Uncharacterized protein (PON1), Cavia porcellus

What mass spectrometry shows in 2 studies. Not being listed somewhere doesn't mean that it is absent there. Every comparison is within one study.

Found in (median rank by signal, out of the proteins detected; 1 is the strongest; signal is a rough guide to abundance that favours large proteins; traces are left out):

sclera: #2100 of 6100 (1 study)
choroid: #2700 of 6700 (1 study)

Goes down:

aortic constriction plus isoproterenol heart failure vs sham control [left ventricle free wall of guinea pig hearts]: 1.4× (n=4)